# Arabidopsis thaliana UXS2 (UDP-glucuronic acid decarboxylase 2) [Q9LZI2]

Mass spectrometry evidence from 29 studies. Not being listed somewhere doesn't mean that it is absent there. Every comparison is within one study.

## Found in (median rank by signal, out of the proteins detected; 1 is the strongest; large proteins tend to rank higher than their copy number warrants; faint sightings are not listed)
cell suspension culture; #980 of 4800 (1 study)
seed; #1700 of 7800 (1 study)
whole plant; #2200 of 5400 (4 studies, 1800 to 2500)
mature pollen; #1900 of 3700 (1 study)
seedling; #2200 of 4900 (12 studies, middle half 1500 to 2700)
root; #3700 of 6600 (5 studies, 380 to 5100)

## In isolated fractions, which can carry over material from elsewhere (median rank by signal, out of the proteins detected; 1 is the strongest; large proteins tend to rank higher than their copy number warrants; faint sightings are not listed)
root, plasma membrane; #95 of 4800 (1 study)
seed, monosomes; #1100 of 6300 (1 study)
inflorescence, nuclei-enriched extract; #850 of 3200 (1 study)
seed, polysomes; #1600 of 6400 (1 study)
cell suspension culture, soluble fraction; #1700 of 6000 (1 study)

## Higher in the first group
roots of Arabidopsis thaliana seedlings; G. diazotrophicus PAL5 volatiles (21 days) vs no volatiles: 11x (n=3)
seedlings of Arabidopsis thaliana Col-0; 150 mM NaCl for 2 days vs untreated, in Col-0: 1.6x (n=3)
6-day-old Arabidopsis thaliana gun1-102 mutant seedlings; lincomycin vs untreated, in gun1-102 mutant: 2x (n=3)
Arabidopsis thaliana Col-0 plants; nitrogen starvation vs control with nitrogen: 1.8x (n=4)

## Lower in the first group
seeds of Arabidopsis thaliana accession Cvi-0; imbibed (48 h) vs after-ripened seeds, monosomal fraction: 5.5x (n=3)
seeds of Arabidopsis thaliana accession Cvi-0 vs seeds of Arabidopsis thaliana accession Col-0; Cvi-0 vs Col-0, imbibed seeds, monosomal fraction: 6.8x (n=3)
seeds of Arabidopsis thaliana accession Cvi-0 vs seeds of Arabidopsis thaliana accession Col-0; Cvi-0 vs Col-0, imbibed seeds, polysomal fraction: 4.2x (n=3)

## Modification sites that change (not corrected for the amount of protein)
K94 ubiquitination (K-ε-GG) (Q9LZI2): 10-day-old Arabidopsis thaliana seedlings; dexamethasone (10 µM, 6 h, VND7 induction) vs mock, in VND7-VP16-GR line: 1.8x higher (n=4)